**Pseudomonas putida rplL, Large ribosomal subunit protein bL12 [P0A157]**

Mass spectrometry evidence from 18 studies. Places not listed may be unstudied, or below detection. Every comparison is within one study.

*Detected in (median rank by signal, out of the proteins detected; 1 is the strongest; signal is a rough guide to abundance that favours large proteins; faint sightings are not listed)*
cultured cells	rank 19 of 2000 (17 studies, middle half 13 to 51)

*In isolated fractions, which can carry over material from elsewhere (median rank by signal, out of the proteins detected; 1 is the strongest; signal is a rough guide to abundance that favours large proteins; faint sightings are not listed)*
cultured cells, culture medium	rank 55 of 470 (1 study)
cultured cells, membranes	rank 330 of 2400 (1 study)

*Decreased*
2-aminoethylphosphonate as sole phosphorus source vs low phosphate, in membrane-enriched fraction of cultured Pseudomonas putida BIRD-1 ΔaepXVW mutant cells: 3.1× (n=3)
CRISPRi of PP_0813, PP_0814, PP_1769 vs control strain, in Pseudomonas putida KT2440 isoprenol-producing CRISPRi strains: 1.7× (n=3)
CRISPRi of PP_0813, PP_0815, PP_1317 vs control strain, in Pseudomonas putida KT2440 isoprenol-producing CRISPRi strains: 1.5× (n=3)
CRISPRi PP_0368+PP_0751+PP_0812+PP_0815 vs control strain, in Pseudomonas putida KT2440 CRISPRi strains engineered for isoprenol production: 1.6× (n=3)
CRISPRi PP_0368+PP_0751+PP_0812 vs control strain, in Pseudomonas putida KT2440 CRISPRi strains engineered for isoprenol production: 1.6× (n=3)
CRISPRi PP_0368+PP_0812+PP_0813+PP_0815 vs control strain, in Pseudomonas putida KT2440 CRISPRi strains engineered for isoprenol production: 1.8× (n=3)
CRISPRi PP_0368+PP_0812+PP_0815+PP_2136 vs control strain, in Pseudomonas putida KT2440 CRISPRi strains engineered for isoprenol production: 1.6× (n=3); this study has 5 more such comparisons

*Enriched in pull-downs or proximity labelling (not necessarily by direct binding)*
PQQ6 probe vs native PQQ, in Pseudomonas putida KT2440 cells labeled in situ and enriched on streptavidin: 3.6× (n=4)
PQQ2 probe vs native PQQ, in Pseudomonas putida KT2440 cells labeled in situ and enriched on streptavidin: 4.8× (n=4)
PQQ4 probe vs native PQQ, in Pseudomonas putida KT2440 cells labeled in situ and enriched on streptavidin: 3.6× (n=4)